PRKCB – Protein kinase C in Macaca mulatta

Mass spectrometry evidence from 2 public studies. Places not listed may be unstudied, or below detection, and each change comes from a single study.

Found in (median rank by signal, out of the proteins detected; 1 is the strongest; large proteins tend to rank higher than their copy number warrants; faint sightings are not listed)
  supramarginal gyrus [rank 570 of 6200 (1 study)]
  superior temporal gyrus [rank 680 of 6000 (1 study)]
  frontal pole [rank 680 of 6000 (1 study)]
  entorhinal cortex [rank 440 of 1300 (1 study)]
  primary visual cortex [rank 460 of 1200 (1 study)]
  dorsolateral prefrontal cortex [rank 520 of 1100 (1 study)]
  hippocampus [rank 1400 of 5800 (1 study)]
  hypothalamus [rank 1500 of 6100 (1 study)]
  spleen [rank 1600 of 6400 (1 study)]
  thymus [rank 2600 of 6800 (1 study)]
  fallopian tube [rank 3400 of 6400 (1 study)]
  cecum [rank 3500 of 6500 (1 study)]
  lung [rank 4000 of 6200 (1 study)]
  stomach [rank 4300 of 6600 (1 study)]